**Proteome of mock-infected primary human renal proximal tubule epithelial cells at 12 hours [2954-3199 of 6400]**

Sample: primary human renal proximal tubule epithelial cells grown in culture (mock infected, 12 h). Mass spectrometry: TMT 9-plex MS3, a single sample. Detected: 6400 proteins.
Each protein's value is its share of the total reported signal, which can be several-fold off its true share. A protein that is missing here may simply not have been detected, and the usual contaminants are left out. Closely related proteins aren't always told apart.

Gene	Accession	Description	Share (ppm)
UTP4	Q969X6	U3 small nucleolar RNA-associated protein 4 homolog	67
CLU	P10909	Clusterin	67
DLG5	Q8TDM6	Disks large homolog 5	67
WASL	O00401	Actin nucleation-promoting factor WASL	66
PPT1	P50897	Palmitoyl-protein thioesterase 1	66
WDFY3	Q8IZQ1	WD repeat and FYVE domain-containing protein 3	66
CRELD2	Q6UXH1	Protein disulfide isomerase CRELD2	66
GALNT14	Q96FL9	Polypeptide N-acetylgalactosaminyltransferase 14	66
TNFRSF10B	O14763	Tumor necrosis factor receptor superfamily member 10B	66
TCF20	Q9UGU0	Transcription factor 20	66
NTPCR	Q5TDF0	Cancer-related nucleoside-triphosphatase	66
EHD3	Q9NZN3	EH domain-containing protein 3	66
TLR3	O15455	Toll-like receptor 3	66
NEBL	O76041	Nebulette	66
NMNAT1	Q9HAN9	Nicotinamide/nicotinic acid mononucleotide adenylyltransferase 1	66
STX18	Q9P2W9	Syntaxin-18	66
GLRX	P35754	Glutaredoxin-1	66
SYPL1	Q16563	Synaptophysin-like protein 1	66
IDH3G	P51553	Isocitrate dehydrogenase [NAD] subunit gamma, mitochondrial	66
FRG1	Q14331	Protein FRG1	66
HS1BP3	Q53T59	HCLS1-binding protein 3	66
ARMC8	Q8IUR7	Armadillo repeat-containing protein 8	66
SPEN	Q96T58	Msx2-interacting protein	66
UTP15	Q8TED0	U3 small nucleolar RNA-associated protein 15 homolog	66
HM13	Q8TCT9	Signal peptide peptidase	66
RPL7L1	Q6DKI1	Ribosomal protein uL30-like	65
DNPH1	O43598	5-hydroxymethyl-dUMP N-hydrolase	65
EML3	B7WPE2	Echinoderm microtubule-associated protein-like 3	65
RAB9A	P51151	Ras-related protein Rab-9A	65
COX6B1	P14854	Cytochrome c oxidase subunit 6B1	65
ARHGEF10	O15013	Rho guanine nucleotide exchange factor 10	65
DNAJB6	O75190	DnaJ homolog subfamily B member 6	65
BRIX1	Q8TDN6	Ribosome biogenesis protein BRX1 homolog	65
PIP4K2C	Q8TBX8	Phosphatidylinositol 5-phosphate 4-kinase type-2 gamma	65
USP34	Q70CQ2	Ubiquitin carboxyl-terminal hydrolase 34	65
PFKFB3	Q16875	6-phosphofructo-2-kinase/fructose-2,6-bisphosphatase 3	65
HDHD5	Q9BXW7	Haloacid dehalogenase-like hydrolase domain-containing 5	65
DOCK5	Q9H7D0	Dedicator of cytokinesis protein 5	65
ZMYM4	Q5VZL5	Zinc finger MYM-type protein 4	65
ARPP19	H3BMD8	cAMP-regulated phosphoprotein 19	65
NXF1	Q9UBU9	Nuclear RNA export factor 1	65
RFC3	P40938	Replication factor C subunit 3	65
AVL9	Q8NBF6	Late secretory pathway protein AVL9 homolog	65
DDX54	Q8TDD1	ATP-dependent RNA helicase DDX54	65
BIRC2	Q13490	Baculoviral IAP repeat-containing protein 2	65
AGFG1	P52594	Arf-GAP domain and FG repeat-containing protein 1	65
TTF2	Q9UNY4	Transcription termination factor 2	64
NEK1	Q96PY6	Serine/threonine-protein kinase Nek1	64
PLA2G15	Q8NCC3	Lysosomal phospholipase A and acyltransferase	64
TNPO2	O14787	Transportin-2	64
RAB22A	Q9UL26	Ras-related protein Rab-22A	64
GAR1	Q9NY12	H/ACA ribonucleoprotein complex subunit 1	64
PGAM5	Q96HS1	Serine/threonine-protein phosphatase PGAM5, mitochondrial	64
COMT	P21964	Catechol O-methyltransferase	64
PIK3R2	O00459	Phosphatidylinositol 3-kinase regulatory subunit beta	64
UGT1A5	P35504	UDP-glucuronosyltransferase 1A5	64
OSBPL3	Q9H4L5	Oxysterol-binding protein-related protein 3	64
GPAT4	Q86UL3	Glycerol-3-phosphate acyltransferase 4	64
NECAP1	Q8NC96	Adaptin ear-binding coat-associated protein 1	64
LLGL1	Q15334	Lethal(2) giant larvae protein homolog 1	64
CRYBG3	Q68DQ2	Very large A-kinase anchor protein	64
PHF6	Q8IWS0	PHD finger protein 6	64
APOOL	Q6UXV4	MICOS complex subunit MIC27	64
RNF20	Q5VTR2	E3 ubiquitin-protein ligase BRE1A	64
PKN2	Q16513	Serine/threonine-protein kinase N2	64
EML1	O00423	Echinoderm microtubule-associated protein-like 1	64
REPS2	Q8NFH8	RalBP1-associated Eps domain-containing protein 2	64
TIMM13	Q9Y5L4	Mitochondrial import inner membrane translocase subunit Tim13	64
MAP4K3	Q8IVH8	Mitogen-activated protein kinase kinase kinase kinase 3	64
UBXN6	Q9BZV1	UBX domain-containing protein 6	64
PPP3CB	P16298	Serine/threonine-protein phosphatase 2B catalytic subunit beta isoform	64
SESN2	P58004	Sestrin-2	63
MME	P08473	Neprilysin	63
FRMD8	Q9BZ67	FERM domain-containing protein 8	63
IRF2BPL	Q9H1B7	Probable E3 ubiquitin-protein ligase IRF2BPL	63
TEP1	Q99973	Telomerase protein component 1	63
BOP1	Q14137	Ribosome biogenesis protein BOP1	63
PFDN6	O15212	Prefoldin subunit 6	63
DNPEP	E7ETB3	Aspartyl aminopeptidase	63
WDR19	Q8NEZ3	WD repeat-containing protein 19	63
RAB21	Q9UL25	Ras-related protein Rab-21	63
MBD2	Q9UBB5	Methyl-CpG-binding domain protein 2	63
PKP2	Q99959	Plakophilin-2	63
TPD52	P55327	Tumor protein D52	63
ARHGEF5	Q12774	Rho guanine nucleotide exchange factor 5	63
PRCC	Q92733	Proline-rich protein PRCC	63
GNG5	P63218	Guanine nucleotide-binding protein G(I)/G(S)/G(O) subunit gamma-5	63
TRAPPC12	Q8WVT3	Trafficking protein particle complex subunit 12	63
POGLUT2	Q6UW63	Protein O-glucosyltransferase 2	63
BOLA3	Q53S33	BolA-like protein 3	63
MRPL38	Q96DV4	Large ribosomal subunit protein mL38	63
EI24	O14681	Etoposide-induced protein 2.4 homolog	63
SRBD1	Q8N5C6	S1 RNA-binding domain-containing protein 1	63
ITPR2	Q14571	Inositol 1,4,5-trisphosphate-gated calcium channel ITPR2	63
RMDN1	Q96DB5	Regulator of microtubule dynamics protein 1	63
STRBP	Q96SI9	Spermatid perinuclear RNA-binding protein	63
TOR1AIP2	Q8NFQ8	Torsin-1A-interacting protein 2	63
PDCL3	Q9H2J4	Phosducin-like protein 3	63
PRKAA2	P54646	5'-AMP-activated protein kinase catalytic subunit alpha-2	63
ARHGAP24	Q8N264	Rho GTPase-activating protein 24	63
GTPBP1	O00178	GTP-binding protein 1	63
NEPRO	Q6NW34	Nucleolus and neural progenitor protein	63
PWP1	Q13610	Periodic tryptophan protein 1 homolog	62
ARHGEF18	Q6ZSZ5	Rho guanine nucleotide exchange factor 18	62
SIRT5	Q9NXA8	NAD-dependent protein deacylase sirtuin-5, mitochondrial	62
PRKAR2B	P31323	cAMP-dependent protein kinase type II-beta regulatory subunit	62
DNAAF10	Q96MX6	Dynein axonemal assembly factor 10	62
Q6ZSR9	Q6ZSR9	Uncharacterized protein FLJ45252	62
MARK4	Q96L34	MAP/microtubule affinity-regulating kinase 4	62
MOB4	Q9Y3A3	MOB-like protein phocein	62
HMGN3	Q15651	High mobility group nucleosome-binding domain-containing protein 3	62
ARPIN	Q7Z6K5	Arpin	62
SCAMP4	Q969E2	Secretory carrier-associated membrane protein 4	62
PIGK	Q92643	GPI-anchor transamidase	62
MAPRE3	Q9UPY8	Microtubule-associated protein RP/EB family member 3	62
PVR	P15151	Poliovirus receptor	62
HOMER1	Q86YM7	Homer protein homolog 1	62
FCHSD2	E9PG19	F-BAR and double SH3 domains protein 2	62
RBM15	Q96T37	RNA-binding protein 15	62
INTS7	Q9NVH2	Integrator complex subunit 7	62
PIN4	Q9Y237	Peptidyl-prolyl cis-trans isomerase NIMA-interacting 4	62
AXL	P30530	Tyrosine-protein kinase receptor UFO	62
PDCD4	Q53EL6	Programmed cell death protein 4	62
ALAD	P13716	Delta-aminolevulinic acid dehydratase	61
STAT5A	P42229	Signal transducer and activator of transcription 5A	61
BMP1	P13497	Bone morphogenetic protein 1	61
GOLGA1	Q92805	Golgin subfamily A member 1	61
GATB	O75879	Glutamyl-tRNA(Gln) amidotransferase subunit B, mitochondrial	61
LYSMD1	Q96S90	LysM and putative peptidoglycan-binding domain-containing protein 1	61
DHX38	Q92620	Pre-mRNA-splicing factor ATP-dependent RNA helicase PRP16	61
CDKAL1	Q5VV42	Threonylcarbamoyladenosine tRNA methylthiotransferase	61
PAFAH1B2	P68402	Platelet-activating factor acetylhydrolase IB subunit alpha2	61
DNAJC5	Q9H3Z4	DnaJ homolog subfamily C member 5	61
TAGLN3	Q9UI15	Transgelin-3	61
TOM1	O60784	Target of Myb1 membrane trafficking protein	61
NELFB	Q8WX92	Negative elongation factor B	61
RPIA	P49247	Ribose-5-phosphate isomerase	61
L3HYPDH	Q96EM0	Trans-3-hydroxy-L-proline dehydratase	61
ATP6AP1	Q15904	V-type proton ATPase subunit S1	61
MRPS34	C9JJ19	28S ribosomal protein S34, mitochondrial	61
TMCC3	Q9ULS5	Transmembrane and coiled-coil domain protein 3	61
SRGAP2	O75044	SLIT-ROBO Rho GTPase-activating protein 2	61
INPP5A	Q14642	Inositol polyphosphate-5-phosphatase A	61
RBM47	A0AV96	RNA-binding protein 47	61
PSMD10	O75832	26S proteasome non-ATPase regulatory subunit 10	61
SUOX	P51687	Sulfite oxidase, mitochondrial	61
PTPN9	P43378	Tyrosine-protein phosphatase non-receptor type 9	61
RFC2	P35250	Replication factor C subunit 2	61
PPCS	Q9HAB8	Phosphopantothenate--cysteine ligase	61
WDR43	Q15061	WD repeat-containing protein 43	61
DDX10	Q13206	Probable ATP-dependent RNA helicase DDX10	61
FNBP4	Q8N3X1	Formin-binding protein 4	60
THYN1	Q9P016	Thymocyte nuclear protein 1	60
PISD	Q9UG56	Phosphatidylserine decarboxylase proenzyme, mitochondrial	60
MRRF	Q96E11	Ribosome-recycling factor, mitochondrial	60
GFUS	Q13630	GDP-L-fucose synthase	60
NDUFA7	O95182	NADH dehydrogenase [ubiquinone] 1 alpha subcomplex subunit 7	60
NDUFB7	P17568	NADH dehydrogenase [ubiquinone] 1 beta subcomplex subunit 7	60
AVEN	Q9NQS1	Cell death regulator Aven	60
WTAP	Q15007	Pre-mRNA-splicing regulator WTAP	60
PPM1A	P35813	Protein phosphatase 1A	60
NDUFB9	Q9Y6M9	NADH dehydrogenase [ubiquinone] 1 beta subcomplex subunit 9	60
CXADR	P78310	Coxsackievirus and adenovirus receptor	60
OS9	Q13438	Protein OS-9	60
CALCOCO2	Q13137	Calcium-binding and coiled-coil domain-containing protein 2	60
FAM98B	Q52LJ0	Protein FAM98B	60
MIDEAS	Q6PJG2	Mitotic deacetylase-associated SANT domain protein	60
AHR	P35869	Aryl hydrocarbon receptor	60
GTF2H3	Q13889	General transcription factor IIH subunit 3	60
BCKDHA	F5H5P2	2-oxoisovalerate dehydrogenase subunit alpha, mitochondrial	60
SP100	P23497	Nuclear autoantigen Sp-100	60
RIC8A	Q9NPQ8	Chaperone Ric-8A	60
NCOR1	O75376	Nuclear receptor corepressor 1	60
ACAP2	Q15057	Arf-GAP with coiled-coil, ANK repeat and PH domain-containing protein 2	60
PAM	P19021	Peptidyl-glycine alpha-amidating monooxygenase	60
HNRNPLL	Q8WVV9	Heterogeneous nuclear ribonucleoprotein L-like	60
AOX1	Q06278	Aldehyde oxidase	60
BAX	Q07812	Apoptosis regulator BAX	60
COPS8	Q99627	COP9 signalosome complex subunit 8	60
GALNT10	Q86SR1	Polypeptide N-acetylgalactosaminyltransferase 10	60
PPP1R9B	Q96SB3	Neurabin-2	60
SPAG7	O75391	Sperm-associated antigen 7	59
ABLIM3	O94929	Actin-binding LIM protein 3	59
EHBP1L1	Q8N3D4	EH domain-binding protein 1-like protein 1	59
GHITM	Q9H3K2	Growth hormone-inducible transmembrane protein	59
OMA1	Q96E52	Metalloendopeptidase OMA1, mitochondrial	59
SULF2	Q8IWU5	Extracellular sulfatase Sulf-2	59
WDR77	Q9BQA1	Methylosome protein WDR77	59
TWSG1	Q9GZX9	Twisted gastrulation protein homolog 1	59
CPQ	Q9Y646	Carboxypeptidase Q	59
NDUFA4	O00483	Cytochrome c oxidase subunit NDUFA4	59
DDB2	Q92466	DNA damage-binding protein 2	59
NOM1	Q5C9Z4	Nucleolar MIF4G domain-containing protein 1	59
PDE12	Q6L8Q7	2',5'-phosphodiesterase 12	59
SEC61A1	B4DR61	Protein transport protein Sec61 subunit alpha isoform 1	59
GSTCD	Q8NEC7	Glutathione S-transferase C-terminal domain-containing protein	59
TBC1D13	Q9NVG8	TBC1 domain family member 13	59
ARHGEF38	Q9NXL2	Rho guanine nucleotide exchange factor 38	59
FOXRED1	Q96CU9	FAD-dependent oxidoreductase domain-containing protein 1	59
EIF2B4	E7ERK9	Translation initiation factor eIF-2B subunit delta	59
RPS25	P62851	Small ribosomal subunit protein eS25	59
SIPA1L3	O60292	Signal-induced proliferation-associated 1-like protein 3	59
SMU1	Q2TAY7	WD40 repeat-containing protein SMU1	59
WDR55	Q9H6Y2	WD repeat-containing protein 55	59
RPS29	P62273	Small ribosomal subunit protein uS14	59
PPM1F	P49593	Protein phosphatase 1F	59
NACC1	Q96RE7	Nucleus accumbens-associated protein 1	59
UBL4A	P11441	Ubiquitin-like protein 4A	59
OGDHL	Q9ULD0	2-oxoglutarate dehydrogenase-like, mitochondrial	59
HDHD2	Q9H0R4	Haloacid dehalogenase-like hydrolase domain-containing protein 2	59
NCBP3	Q53F19	Nuclear cap-binding protein subunit 3	59
SCAF8	Q9UPN6	SR-related and CTD-associated factor 8	58
HINT3	Q9NQE9	Adenosine 5'-monophosphoramidase HINT3	58
NCOA7	Q8NI08	Nuclear receptor coactivator 7	58
SEPTIN11	Q9NVA2	Septin-11	58
SH3BGRL	O75368	Adapter SH3BGRL	58
SUGP1	Q8IWZ8	SURP and G-patch domain-containing protein 1	58
CDK7	P50613	Cyclin-dependent kinase 7	58
ARMC10	Q8N2F6	Armadillo repeat-containing protein 10	58
SAP30BP	J3QQJ0	SAP30-binding protein	58
COL18A1	P39060	Collagen alpha-1(XVIII) chain	58
DFFA	O00273	DNA fragmentation factor subunit alpha	58
MRPL48	Q96GC5	Large ribosomal subunit protein mL48	58
ECI1	P42126	Enoyl-CoA delta isomerase 1, mitochondrial	58
DPM1	H0Y368	Dolichol-phosphate mannosyltransferase subunit 1	58
ALDH5A1	P51649	Succinate-semialdehyde dehydrogenase, mitochondrial	58
VPS26C	O14972	Vacuolar protein sorting-associated protein 26C	58
ACTR10	Q9NZ32	Actin-related protein 10	58
VAMP7	P51809	Vesicle-associated membrane protein 7	58
MAN1A2	O60476	Mannosyl-oligosaccharide 1,2-alpha-mannosidase IB	58
PRKAB1	Q9Y478	5'-AMP-activated protein kinase subunit beta-1	58
ABL2	P42684	Tyrosine-protein kinase ABL2	58
CGGBP1	Q9UFW8	CGG triplet repeat-binding protein 1	58
PRSS23	O95084	Serine protease 23	58
ISY1	Q9ULR0	Pre-mRNA-splicing factor ISY1 homolog	58
WDFY1	Q8IWB7	WD repeat and FYVE domain-containing protein 1	58
POLR1E	Q9GZS1	DNA-directed RNA polymerase I subunit RPA49	58
MAP1A	E9PGC8	Microtubule-associated protein 1A	58
ASAP1	Q9ULH1	Arf-GAP with SH3 domain, ANK repeat and PH domain-containing protein 1	58
SLC25A20	O43772	Mitochondrial carnitine/acylcarnitine carrier protein	58
RRP7A	Q9Y3A4	Ribosomal RNA-processing protein 7 homolog A	58
ZMYND8	Q9ULU4	MYND-type zinc finger-containing chromatin reader ZMYND8	58
SMPD1	P17405	Sphingomyelin phosphodiesterase	58
FYTTD1	Q96QD9	UAP56-interacting factor	58
BDH1	Q02338	D-beta-hydroxybutyrate dehydrogenase, mitochondrial	58
BAZ2A	Q9UIF9	Bromodomain adjacent to zinc finger domain protein 2A	58